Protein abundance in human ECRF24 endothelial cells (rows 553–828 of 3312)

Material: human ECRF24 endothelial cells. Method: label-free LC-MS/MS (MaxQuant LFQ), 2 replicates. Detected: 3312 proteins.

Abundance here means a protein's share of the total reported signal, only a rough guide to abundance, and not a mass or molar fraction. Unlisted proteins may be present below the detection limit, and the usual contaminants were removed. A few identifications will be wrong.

| rank | symbol | protein id | name | abundance (ppm) | detected in |
| --- | --- | --- | --- | --- | --- |
| 553 | NQO1 | P15559 | NAD(P)H dehydrogenase [quinone] 1 | 310 | 2/2 |
| 554 | DPYSL3/DPYS | Q14195 | Dihydropyrimidinase-related protein 3 | 310 | 2/2 |
| 555 | ALYREF | Q86V81 | THO complex subunit 4 | 310 | 2/2 |
| 556 | RPL28 | P46779 | Large ribosomal subunit protein eL28 | 310 | 2/2 |
| 557 | ADSS2/ADSS1 | P30520 | Adenylosuccinate synthetase isozyme 2 | 310 | 2/2 |
| 558 | CSDE1 | O75534 | Cold shock domain-containing protein E1 | 310 | 2/2 |
| 559 | EPB41L3 | Q9Y2J2 | Band 4.1-like protein 3 | 310 | 2/2 |
| 560 | UBE2V1 | Q13404 | Ubiquitin-conjugating enzyme E2 variant 1 | 310 | 2/2 |
| 561 | LAMB1 | P07942 | Laminin subunit beta-1 | 310 | 2/2 |
| 562 | GOT1 | P17174 | Aspartate aminotransferase, cytoplasmic | 310 | 2/2 |
| 563 | HSP90AB2P | Q58FF8 | Putative heat shock protein HSP 90-beta 2 | 300 | 2/2 |
| 564 | SEC31A | O94979 | Protein transport protein Sec31A | 300 | 2/2 |
| 565 | ALDH18A1 | P54886 | Delta-1-pyrroline-5-carboxylate synthase | 300 | 2/2 |
| 566 | VDAC3 | Q9Y277 | Non-selective voltage-gated ion channel VDAC3 | 300 | 2/2 |
| 567 | BUB3 | O43684 | Mitotic checkpoint protein BUB3 | 300 | 2/2 |
| 568 | RALY | Q9UKM9 | RNA-binding protein Raly | 300 | 2/2 |
| 569 | MCM5 | P33992 | DNA replication licensing factor MCM5 | 300 | 2/2 |
| 570 | RPS27 | P42677 | Small ribosomal subunit protein eS27 | 300 | 2/2 |
| 571 | SNRPF | P62306 | Small nuclear ribonucleoprotein F | 300 | 2/2 |
| 572 | ACAT1 | P24752 | Acetyl-CoA acetyltransferase, mitochondrial | 300 | 2/2 |
| 573 | UGDH | O60701 | UDP-glucose 6-dehydrogenase | 300 | 2/2 |
| 574 | MACROH2A1 | O75367 | Core histone macro-H2A.1 | 300 | 2/2 |
| 575 | CAST | P20810 | Calpastatin | 300 | 2/2 |
| 576 | GLRX3 | O76003 | Glutaredoxin-3 | 300 | 2/2 |
| 577 | EIF3L | Q9Y262 | Eukaryotic translation initiation factor 3 subunit L | 300 | 2/2 |
| 578 | RPLP1 | P05386 | Large ribosomal subunit protein P1 | 300 | 2/2 |
| 579 | LARS1 | Q9P2J5 | Leucine--tRNA ligase, cytoplasmic | 300 | 2/2 |
| 580 | CRIP2 | P52943 | Cysteine-rich protein 2 | 300 | 2/2 |
| 581 | BOLA2 | Q9H3K6 | BolA-like protein 2 | 290 | 2/2 |
| 582 | HNRNPH3 | P31942 | Heterogeneous nuclear ribonucleoprotein H3 | 290 | 2/2 |
| 583 | SNU13 | P55769 | NHP2-like protein 1 | 290 | 2/2 |
| 584 | VPS35 | Q96QK1 | Vacuolar protein sorting-associated protein 35 | 290 | 2/2 |
| 585 | USP14 | P54578 | Ubiquitin carboxyl-terminal hydrolase 14 | 290 | 2/2 |
| 586 | HARS1 | P12081 | Histidine--tRNA ligase, cytoplasmic | 290 | 2/2 |
| 587 | METAP2 | P50579 | Methionine aminopeptidase 2 | 290 | 2/2 |
| 588 | MACF1 | Q9UPN3 | Microtubule-actin cross-linking factor 1, isoforms 1/2/3/4/5 | 290 | 2/2 |
| 589 | MYDGF | Q969H8 | Myeloid-derived growth factor | 290 | 2/2 |
| 590 | RPS24 | P62847 | Small ribosomal subunit protein eS24 | 290 | 2/2 |
| 591 | IMMT | Q16891 | MICOS complex subunit MIC60 | 290 | 2/2 |
| 592 | GBE1 | Q04446 | 1,4-alpha-glucan-branching enzyme | 290 | 2/2 |
| 593 | NAPA/NAPB | P54920 | Alpha-soluble NSF attachment protein | 290 | 2/2 |
| 594 | PSMD12 | O00232 | 26S proteasome non-ATPase regulatory subunit 12 | 290 | 2/2 |
| 595 | CLTA | P09496 | Clathrin light chain A | 290 | 2/2 |
| 596 | SF3B2 | Q13435 | Splicing factor 3B subunit 2 | 280 | 2/2 |
| 597 | EPHA2/EPHB1/EPHB3/… | P29317 | Ephrin type-A receptor 2 | 280 | 2/2 |
| 598 | APCS | P02743 | Serum amyloid P-component | 280 | 2/2 |
| 599 | RAB5C/RAB5B | P51148 | Ras-related protein Rab-5C | 280 | 2/2 |
| 600 | HSD17B10 | Q99714 | 3-hydroxyacyl-CoA dehydrogenase type-2 | 280 | 2/2 |
| 601 | RPS10/RPS10P5 | P46783 | Small ribosomal subunit protein eS10 | 280 | 2/2 |
| 602 | DYNLL1 | P63167 | Dynein light chain 1, cytoplasmic | 280 | 2/2 |
| 603 | BANF1 | O75531 | Barrier-to-autointegration factor | 280 | 2/2 |
| 604 | TPD52L2 | O43399 | Tumor protein D54 | 280 | 2/2 |
| 605 | FHL2 | Q14192 | Four and a half LIM domains protein 2 | 280 | 2/2 |
| 606 | DDX17 | Q92841 | Probable ATP-dependent RNA helicase DDX17 | 280 | 2/2 |
| 607 | HNRNPDL | O14979 | Heterogeneous nuclear ribonucleoprotein D-like | 280 | 2/2 |
| 608 | CNBP | P62633 | CCHC-type zinc finger nucleic acid binding protein | 280 | 2/2 |
| 609 | DCTN1 | Q14203 | Dynactin subunit 1 | 270 | 2/2 |
| 610 | PAK2 | Q13177 | Serine/threonine-protein kinase PAK 2 | 270 | 2/2 |
| 611 | LRRFIP1 | Q32MZ4 | Leucine-rich repeat flightless-interacting protein 1 | 270 | 2/2 |
| 612 | NUTF2 | P61970 | Nuclear transport factor 2 | 270 | 2/2 |
| 613 | CTNND1 | O60716 | Catenin delta-1 | 270 | 2/2 |
| 614 | EIF3E | P60228 | Eukaryotic translation initiation factor 3 subunit E | 270 | 2/2 |
| 615 | EIF3F | O00303 | Eukaryotic translation initiation factor 3 subunit F | 270 | 2/2 |
| 616 | SH3KBP1 | Q96B97 | SH3 domain-containing kinase-binding protein 1 | 270 | 2/2 |
| 617 | NAA15/NAA16 | Q9BXJ9 | N-alpha-acetyltransferase 15, NatA auxiliary subunit | 270 | 2/2 |
| 618 | PDLIM7 | Q9NR12 | PDZ and LIM domain protein 7 | 270 | 2/2 |
| 619 | SRSF6 | Q13247 | Serine/arginine-rich splicing factor 6 | 270 | 2/2 |
| 620 | TPR | P12270 | Nucleoprotein TPR | 270 | 2/2 |
| 621 | UBAP2L | Q14157 | Ubiquitin-associated protein 2-like | 270 | 2/2 |
| 622 | CPNE3/CPNE5/CPNE2/… | O75131 | Copine-3 | 270 | 2/2 |
| 623 | ZNF185 | O15231 | Zinc finger protein 185 | 270 | 2/2 |
| 624 | SNRNP70 | P08621 | U1 small nuclear ribonucleoprotein 70 kDa | 260 | 2/2 |
| 625 | KRT8/KRT6C | P05787 | Keratin, type II cytoskeletal 8 | 260 | 2/2 |
| 626 | FXR1 | P51114 | RNA-binding protein FXR1 | 260 | 2/2 |
| 627 | LMAN1 | P49257 | Protein ERGIC-53 | 260 | 2/2 |
| 628 | SULT1A4/SULT1A3 | P0DMN0 | Sulfotransferase 1A4 | 260 | 2/2 |
| 629 | OTUB1 | Q96FW1 | Ubiquitin thioesterase OTUB1 | 260 | 2/2 |
| 630 | ACO1/PDE2A | P21399 | Cytoplasmic aconitate hydratase | 260 | 2/2 |
| 631 | IDH2 | P48735 | Isocitrate dehydrogenase [NADP], mitochondrial | 250 | 2/2 |
| 632 | EIF4G2 | P78344 | Eukaryotic translation initiation factor 4 gamma 2 | 250 | 2/2 |
| 633 | HNRNPUL1 | Q9BUJ2 | Heterogeneous nuclear ribonucleoprotein U-like protein 1 | 250 | 2/2 |
| 634 | PEPD | P12955 | Xaa-Pro dipeptidase | 250 | 2/2 |
| 635 | SEPTIN11 | Q9NVA2 | Septin-11 | 250 | 2/2 |
| 636 | NUDT5 | Q9UKK9 | ADP-sugar pyrophosphatase | 250 | 2/2 |
| 637 | AZGP1 | P25311 | Zinc-alpha-2-glycoprotein | 250 | 1/2 |
| 638 | EIF3D | O15371 | Eukaryotic translation initiation factor 3 subunit D | 240 | 2/2 |
| 639 | RPS17 | P08708 | Small ribosomal subunit protein eS17 | 240 | 2/2 |
| 640 | CCN2 | P29279 | CCN family member 2 | 240 | 2/2 |
| 641 | TPM1 | P09493 | Tropomyosin alpha-1 chain | 240 | 2/2 |
| 642 | CALD1 | Q05682 | Caldesmon | 240 | 2/2 |
| 643 | APEX1 | P27695 | DNA repair nuclease/redox regulator APEX1 | 240 | 2/2 |
| 644 | ARPC3 | O15145 | Actin-related protein 2/3 complex subunit 3 | 240 | 2/2 |
| 645 | UGP2 | Q16851 | UTP--glucose-1-phosphate uridylyltransferase | 240 | 2/2 |
| 646 | COPE | O14579 | Coatomer subunit epsilon | 240 | 2/2 |
| 647 | ADH5 | P11766 | Alcohol dehydrogenase class-3 | 240 | 2/2 |
| 648 | UQCRC2 | P22695 | Cytochrome b-c1 complex subunit 2, mitochondrial | 240 | 2/2 |
| 649 | ACOT7/ACOT7L | O00154 | Cytosolic acyl coenzyme A thioester hydrolase | 230 | 2/2 |
| 650 | ANXA7 | P20073 | Annexin A7 | 230 | 2/2 |
| 651 | NOP56 | O00567 | Nucleolar protein 56 | 230 | 2/2 |
| 652 | DUT | P33316 | Deoxyuridine 5'-triphosphate nucleotidohydrolase, mitochondrial | 230 | 2/2 |
| 653 | NNMT | P40261 | Nicotinamide N-methyltransferase | 230 | 2/2 |
| 654 | SAE1 | Q9UBE0 | SUMO-activating enzyme subunit 1 | 230 | 2/2 |
| 655 | NUMA1 | Q14980 | Nuclear mitotic apparatus protein 1 | 230 | 2/2 |
| 656 | SNRPD1 | P62314 | Small nuclear ribonucleoprotein Sm D1 | 230 | 2/2 |
| 657 | PSMD14 | O00487 | 26S proteasome non-ATPase regulatory subunit 14 | 230 | 2/2 |
| 658 | RNPEP | Q9H4A4 | Aminopeptidase B | 230 | 2/2 |
| 659 | DNM2 | P50570 | Dynamin-2 | 230 | 2/2 |
| 660 | ANPEP | P15144 | Aminopeptidase N | 230 | 2/2 |
| 661 | ECHS1 | P30084 | Enoyl-CoA hydratase, mitochondrial | 230 | 2/2 |
| 662 | TXNDC17 | Q9BRA2 | Thioredoxin domain-containing protein 17 | 230 | 2/2 |
| 663 | SRRM2 | Q9UQ35 | Serine/arginine repetitive matrix protein 2 | 230 | 2/2 |
| 664 | ATP5PO | P48047 | ATP synthase peripheral stalk subunit OSCP, mitochondrial | 230 | 2/2 |
| 665 | GRPEL1 | Q9HAV7 | GrpE protein homolog 1, mitochondrial | 230 | 2/2 |
| 666 | GCN1 | Q92616 | Stalled ribosome sensor GCN1 | 230 | 2/2 |
| 667 | DDX39B | Q13838 | Spliceosome RNA helicase DDX39B | 230 | 2/2 |
| 668 | HPRT1 | P00492 | Hypoxanthine-guanine phosphoribosyltransferase | 230 | 2/2 |
| 669 | ITGA5 | P08648 | Integrin alpha-5 | 230 | 2/2 |
| 670 | SSBP1 | Q04837 | Single-stranded DNA-binding protein, mitochondrial | 230 | 2/2 |
| 671 | ATP5PD | O75947 | ATP synthase peripheral stalk subunit d, mitochondrial | 230 | 2/2 |
| 672 | RPL35A | P18077 | Large ribosomal subunit protein eL33 | 220 | 2/2 |
| 673 | TRIM25 | Q14258 | E3 ubiquitin/ISG15 ligase TRIM25 | 220 | 2/2 |
| 674 | EIF4B | P23588 | Eukaryotic translation initiation factor 4B | 220 | 2/2 |
| 675 | PSMB1 | P20618 | Proteasome subunit beta type-1 | 220 | 2/2 |
| 676 | NEDD4 | P46934 | E3 ubiquitin-protein ligase NEDD4 | 220 | 2/2 |
| 677 | AK2 | P54819 | Adenylate kinase 2, mitochondrial | 220 | 2/2 |
| 678 | RPS23 | P62266 | Small ribosomal subunit protein uS12 | 220 | 2/2 |
| 679 | SF3A1 | Q15459 | Splicing factor 3A subunit 1 | 220 | 2/2 |
| 680 | USP5 | P45974 | Ubiquitin carboxyl-terminal hydrolase 5 | 220 | 2/2 |
| 681 | ERP29 | P30040 | Endoplasmic reticulum resident protein 29 | 220 | 2/2 |
| 682 | G3BP2 | Q9UN86 | Ras GTPase-activating protein-binding protein 2 | 220 | 2/2 |
| 683 | CNN2 | Q99439 | Calponin-2 | 220 | 2/2 |
| 684 | PROCR | Q9UNN8 | Endothelial protein C receptor | 220 | 2/2 |
| 685 | RBM8A | Q9Y5S9 | RNA-binding protein 8A | 220 | 2/2 |
| 686 | PSMD4 | P55036 | 26S proteasome non-ATPase regulatory subunit 4 | 220 | 2/2 |
| 687 | EIF3G | O75821 | Eukaryotic translation initiation factor 3 subunit G | 220 | 2/2 |
| 688 | DDX46 | Q7L014 | Probable ATP-dependent RNA helicase DDX46 | 220 | 2/2 |
| 689 | NOP58 | Q9Y2X3 | Nucleolar protein 58 | 220 | 2/2 |
| 690 | PRPS2 | P11908 | Ribose-phosphate pyrophosphokinase 2 | 220 | 2/2 |
| 691 | CYFIP1 | Q7L576 | Cytoplasmic FMR1-interacting protein 1 | 220 | 2/2 |
| 692 | CAPZA2 | P47755 | F-actin-capping protein subunit alpha-2 | 220 | 2/2 |
| 693 | ANP32A/ANP32D/ANP32CP | P39687 | Acidic leucine-rich nuclear phosphoprotein 32 family member A | 220 | 2/2 |
| 694 | KHDRBS1/KHDRBS2 | Q07666 | KH domain-containing, RNA-binding, signal transduction-associated protein 1 | 220 | 2/2 |
| 695 | WARS1 | P23381 | Tryptophan--tRNA ligase, cytoplasmic | 220 | 2/2 |
| 696 | SARNP | P82979 | SAP domain-containing ribonucleoprotein | 220 | 2/2 |
| 697 | PSMA3 | P25788 | Proteasome subunit alpha type-3 | 220 | 2/2 |
| 698 | NUP93 | Q8N1F7 | Nuclear pore complex protein Nup93 | 220 | 2/2 |
| 699 | ETF1 | P62495 | Eukaryotic peptide chain release factor subunit 1 | 220 | 2/2 |
| 700 | RAB14 | P61106 | Ras-related protein Rab-14 | 220 | 2/2 |
| 701 | SRI | P30626 | Sorcin | 220 | 2/2 |
| 702 | JPT1 | Q9UK76 | Jupiter microtubule associated homolog 1 | 210 | 2/2 |
| 703 | RBM14 | Q96PK6 | RNA-binding protein 14 | 210 | 2/2 |
| 704 | PFAS | O15067 | Phosphoribosylformylglycinamidine synthase | 210 | 2/2 |
| 705 | GNPDA1 | P46926 | Glucosamine-6-phosphate deaminase 1 | 210 | 2/2 |
| 706 | ACADVL | P49748 | Very long-chain specific acyl-CoA dehydrogenase, mitochondrial | 210 | 2/2 |
| 707 | APMAP | Q9HDC9 | Adipocyte plasma membrane-associated protein | 210 | 2/2 |
| 708 | COX4I1 | P13073 | Cytochrome c oxidase subunit 4 isoform 1, mitochondrial | 210 | 2/2 |
| 709 | PGM2 | Q96G03 | Phosphopentomutase | 210 | 2/2 |
| 710 | MTAP | Q13126 | S-methyl-5'-thioadenosine phosphorylase | 210 | 2/2 |
| 711 | DDX6 | P26196 | Probable ATP-dependent RNA helicase DDX6 | 210 | 2/2 |
| 712 | DNM1L | O00429 | Dynamin-1-like protein | 210 | 2/2 |
| 713 | HRG | P04196 | Histidine-rich glycoprotein | 210 | 1/2 |
| 714 | TXNL1 | O43396 | Thioredoxin-like protein 1 | 210 | 2/2 |
| 715 | TSPAN14 | Q8NG11 | Tetraspanin-14 | 210 | 2/2 |
| 716 | EWSR1 | Q01844 | RNA-binding protein EWS | 210 | 2/2 |
| 717 | PLOD2 | O00469 | Procollagen-lysine,2-oxoglutarate 5-dioxygenase 2 | 210 | 2/2 |
| 718 | NIBAN2 | Q96TA1 | Protein Niban 2 | 210 | 2/2 |
| 719 | SAR1A | Q9NR31 | Small COPII coat GTPase SAR1A | 210 | 2/2 |
| 720 | FARSB | Q9NSD9 | Phenylalanine--tRNA ligase beta subunit | 210 | 2/2 |
| 721 | AK1 | P00568 | Adenylate kinase isoenzyme 1 | 210 | 2/2 |
| 722 | TRAP1 | Q12931 | Heat shock protein 75 kDa, mitochondrial | 210 | 2/2 |
| 723 | ALDH2 | P05091 | Aldehyde dehydrogenase, mitochondrial | 210 | 2/2 |
| 724 | RCC1 | P18754 | Regulator of chromosome condensation | 200 | 2/2 |
| 725 | LTA4H | P09960 | Leukotriene A-4 hydrolase | 200 | 2/2 |
| 726 | PPM1G | O15355 | Protein phosphatase 1G | 200 | 2/2 |
| 727 | RANGAP1 | P46060 | Ran GTPase-activating protein 1 | 200 | 2/2 |
| 728 | CD5L | O43866 | CD5 antigen-like | 200 | 1/2 |
| 729 | U2AF1/U2AF1L4 | Q01081 | Splicing factor U2AF 35 kDa subunit | 200 | 2/2 |
| 730 | RHOG | P84095 | Rho-related GTP-binding protein RhoG | 200 | 2/2 |
| 731 | EEA1 | Q15075 | Early endosome antigen 1 | 200 | 2/2 |
| 732 | FERMT3 | Q86UX7 | Fermitin family homolog 3 | 200 | 2/2 |
| 733 | PDHB | P11177 | Pyruvate dehydrogenase E1 component subunit beta, mitochondrial | 200 | 2/2 |
| 734 | EIF2A | Q9BY44 | Eukaryotic translation initiation factor 2A | 200 | 2/2 |
| 735 | LUC7L2/FMC1 | Q9Y383 | Putative RNA-binding protein Luc7-like 2 | 200 | 2/2 |
| 736 | HLA-A | P04439 | HLA class I histocompatibility antigen, A alpha chain | 200 | 2/2 |
| 737 | PRDX5 | P30044 | Peroxiredoxin-5, mitochondrial | 200 | 2/2 |
| 738 | GSS | P48637 | Glutathione synthetase | 200 | 2/2 |
| 739 | ATP6V1A | P38606 | V-type proton ATPase catalytic subunit A | 200 | 2/2 |
| 740 | PEA15 | Q15121 | Astrocytic phosphoprotein PEA-15 | 200 | 2/2 |
| 741 | PSAT1 | Q9Y617 | Phosphoserine aminotransferase | 200 | 2/2 |
| 742 | PITRM1 | Q5JRX3 | Presequence protease, mitochondrial | 200 | 2/2 |
| 743 | SCP2 | P22307 | Sterol carrier protein 2 | 200 | 2/2 |
| 744 | PRKAR1A | P10644 | cAMP-dependent protein kinase type I-alpha regulatory subunit | 200 | 2/2 |
| 745 | ATXN2L | Q8WWM7 | Ataxin-2-like protein | 190 | 2/2 |
| 746 | PSMD8 | P48556 | 26S proteasome non-ATPase regulatory subunit 8 | 190 | 2/2 |
| 747 | ANXA4 | P09525 | Annexin A4 | 190 | 2/2 |
| 748 | LAMP1 | P11279 | Lysosome-associated membrane glycoprotein 1 | 190 | 2/2 |
| 749 | DDX19A/DDX25 | Q9NUU7 | ATP-dependent RNA helicase DDX19A | 190 | 2/2 |
| 750 | PSMB5 | P28074 | Proteasome subunit beta type-5 | 190 | 2/2 |
| 751 | SNX3 | O60493 | Sorting nexin-3 | 190 | 2/2 |
| 752 | TSN | Q15631 | Translin | 190 | 2/2 |
| 753 | BAG3 | O95817 | BAG family molecular chaperone regulator 3 | 190 | 2/2 |
| 754 | COX5A | P20674 | Cytochrome c oxidase subunit 5A, mitochondrial | 190 | 2/2 |
| 755 | UBR4 | Q5T4S7 | E3 ubiquitin-protein ligase UBR4 | 190 | 2/2 |
| 756 | THRAP3 | Q9Y2W1 | Thyroid hormone receptor-associated protein 3 | 190 | 2/2 |
| 757 | EIF3M | Q7L2H7 | Eukaryotic translation initiation factor 3 subunit M | 190 | 2/2 |
| 758 | LIMA1 | Q9UHB6 | LIM domain and actin-binding protein 1 | 190 | 2/2 |
| 759 | U2AF2 | P26368 | Splicing factor U2AF 65 kDa subunit | 190 | 2/2 |
| 760 | DDOST | P39656 | Dolichyl-diphosphooligosaccharide--protein glycosyltransferase 48 kDa subunit | 190 | 2/2 |
| 761 | IGF2BP3 | O00425 | Insulin-like growth factor 2 mRNA-binding protein 3 | 190 | 2/2 |
| 762 | SUMO2/SUMO4/SUMO3 | P61956 | Small ubiquitin-related modifier 2 | 190 | 2/2 |
| 763 | ALDH1A1 | P00352 | Aldehyde dehydrogenase 1A1 | 190 | 2/2 |
| 764 | JCHAIN | P01591 | Immunoglobulin J chain | 190 | 1/2 |
| 765 | CAVIN2 | O95810 | Caveolae-associated protein 2 | 190 | 2/2 |
| 766 | HNRNPUL2 | Q1KMD3 | Heterogeneous nuclear ribonucleoprotein U-like protein 2 | 190 | 2/2 |
| 767 | ATOX1 | O00244 | Copper transport protein ATOX1 | 190 | 2/2 |
| 768 | PSMB2 | P49721 | Proteasome subunit beta type-2 | 190 | 2/2 |
| 769 | PSMC3 | P17980 | 26S proteasome regulatory subunit 6A | 190 | 2/2 |
| 770 | KPNA4 | O00629 | Importin subunit alpha-3 | 190 | 2/2 |
| 771 | TRA2B | P62995 | Transformer-2 protein homolog beta | 180 | 2/2 |
| 772 | UAP1 | Q16222 | UDP-N-acetylhexosamine pyrophosphorylase | 180 | 2/2 |
| 773 | MYL1/MYL3 | P05976 | Myosin light chain 1/3, skeletal muscle isoform | 180 | 2/2 |
| 774 | ATAD3A/ATAD3C | Q9NVI7 | ATPase family AAA domain-containing protein 3A | 180 | 2/2 |
| 775 | APRT | P07741 | Adenine phosphoribosyltransferase | 180 | 2/2 |
| 776 | NUDT21 | O43809 | Cleavage and polyadenylation specificity factor subunit 5 | 180 | 2/2 |
| 777 | PDCD5 | O14737 | Programmed cell death protein 5 | 180 | 2/2 |
| 778 | PABPC4/PABPC4L | Q13310 | Polyadenylate-binding protein 4 | 180 | 2/2 |
| 779 | SEC22B | O75396 | Vesicle-trafficking protein SEC22b | 180 | 2/2 |
| 780 | SRP9 | P49458 | Signal recognition particle 9 kDa protein | 180 | 2/2 |
| 781 | ORM2 | P19652 | Alpha-1-acid glycoprotein 2 | 180 | 1/2 |
| 782 | SRRT | Q9BXP5 | Serrate RNA effector molecule homolog | 180 | 2/2 |
| 783 | RPS29 | P62273 | Small ribosomal subunit protein uS14 | 180 | 2/2 |
| 784 | UBA2 | Q9UBT2 | SUMO-activating enzyme subunit 2 | 180 | 2/2 |
| 785 | NUP205 | Q92621 | Nuclear pore complex protein Nup205 | 180 | 2/2 |
| 786 | YWHAH | Q04917 | 14-3-3 protein eta | 180 | 2/2 |
| 787 | GNB2 | P62879 | Guanine nucleotide-binding protein G(I)/G(S)/G(T) subunit beta-2 | 180 | 2/2 |
| 788 | CDK4 | P11802 | Cyclin-dependent kinase 4 | 170 | 2/2 |
| 789 | PON1 | P27169 | Serum paraoxonase/arylesterase 1 | 170 | 1/2 |
| 790 | TFG | Q92734 | Protein TFG | 170 | 2/2 |
| 791 | BAG2 | O95816 | BAG family molecular chaperone regulator 2 | 170 | 2/2 |
| 792 | ELOB | Q15370 | Elongin-B | 170 | 2/2 |
| 793 | SLIRP | Q9GZT3 | SRA stem-loop-interacting RNA-binding protein, mitochondrial | 170 | 2/2 |
| 794 | PSME3 | P61289 | Proteasome activator complex subunit 3 | 170 | 2/2 |
| 795 | ARPC5 | O15511 | Actin-related protein 2/3 complex subunit 5 | 170 | 2/2 |
| 796 | CTSB | P07858 | Cathepsin B | 170 | 2/2 |
| 797 | SF3A3 | Q12874 | Splicing factor 3A subunit 3 | 170 | 2/2 |
| 798 | TMEM63A | O94886 | Mechanosensitive cation channel TMEM63A | 170 | 1/2 |
| 799 | EIF5 | P55010 | Eukaryotic translation initiation factor 5 | 170 | 2/2 |
| 800 | NAP1L4 | Q99733 | Nucleosome assembly protein 1-like 4 | 170 | 2/2 |
| 801 | TOP1 | P11387 | DNA topoisomerase 1 | 170 | 2/2 |
| 802 | FUBP3 | Q96I24 | Far upstream element-binding protein 3 | 170 | 2/2 |
| 803 | NOP2 | P46087 | 28S rRNA (cytosine(4447)-C(5))-methyltransferase | 170 | 2/2 |
| 804 | RPL36AL/RPL36A | Q969Q0 | Ribosomal protein eL42-like | 170 | 2/2 |
| 805 | C1QC | P02747 | Complement C1q subcomponent subunit C | 170 | 1/2 |
| 806 | ALDH9A1 | P49189 | 4-trimethylaminobutyraldehyde dehydrogenase | 170 | 2/2 |
| 807 | TYMS | P04818 | Thymidylate synthase | 170 | 2/2 |
| 808 | SMS | P52788 | Spermine synthase | 170 | 2/2 |
| 809 | TMOD3/TMOD1 | Q9NYL9 | Tropomodulin-3 | 160 | 2/2 |
| 810 | LONP1 | P36776 | Lon protease homolog, mitochondrial | 160 | 2/2 |
| 811 | CSNK2B | P67870 | Casein kinase II subunit beta | 160 | 2/2 |
| 812 | CIAPIN1 | Q6FI81 | Anamorsin | 160 | 2/2 |
| 813 | EIF3J | O75822 | Eukaryotic translation initiation factor 3 subunit J | 160 | 2/2 |
| 814 | MCMBP | Q9BTE3 | Mini-chromosome maintenance complex-binding protein | 160 | 2/2 |
| 815 | VASP | P50552 | Vasodilator-stimulated phosphoprotein | 160 | 2/2 |
| 816 | SH3GL1/SH3GL2 | Q99961 | Endophilin-A2 | 160 | 2/2 |
| 817 | SSRP1 | Q08945 | FACT complex subunit SSRP1 | 160 | 2/2 |
| 818 | PRKAR2A | P13861 | cAMP-dependent protein kinase type II-alpha regulatory subunit | 160 | 2/2 |
| 819 | SRSF9 | Q13242 | Serine/arginine-rich splicing factor 9 | 160 | 2/2 |
| 820 | SWAP70 | Q9UH65 | Switch-associated protein 70 | 160 | 2/2 |
| 821 | RPL39P5/RPL39 | Q59GN2 | Putative ribosomal protein eL39-like 5 | 160 | 2/2 |
| 822 | SEPTIN9 | Q9UHD8 | Septin-9 | 160 | 2/2 |
| 823 | ANXA11/ANXA13 | P50995 | Annexin A11 | 160 | 2/2 |
| 824 | RBMS2 | Q15434 | RNA-binding motif, single-stranded-interacting protein 2 | 160 | 2/2 |
| 825 | SNX2 | O60749 | Sorting nexin-2 | 160 | 2/2 |
| 826 | SBDS | Q9Y3A5 | Ribosome maturation protein SBDS | 160 | 2/2 |
| 827 | MAT2B | Q9NZL9 | Methionine adenosyltransferase 2 subunit beta | 160 | 2/2 |
| 828 | PSMC6 | P62333 | 26S proteasome regulatory subunit 10B | 160 | 2/2 |